Title: E3 ubiquitin-protein ligase dbl4 (dbl4) in Schizosaccharomyces pombe [Q9P3U4]

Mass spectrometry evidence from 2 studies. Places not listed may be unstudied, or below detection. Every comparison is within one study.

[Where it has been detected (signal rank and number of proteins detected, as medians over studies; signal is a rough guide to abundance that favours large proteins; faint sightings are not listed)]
  cultured cells  rank 2300 of 3600 (1 study)

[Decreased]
  phosphate-free medium for 8 h vs before starvation — Schizosaccharomyces pombe whole-cell lysates — 1.4x
  phosphate-free medium for 12 h vs before starvation — Schizosaccharomyces pombe whole-cell lysates — 1.6x
  phosphate-free medium for 24 h vs before starvation — Schizosaccharomyces pombe whole-cell lysates — 1.4x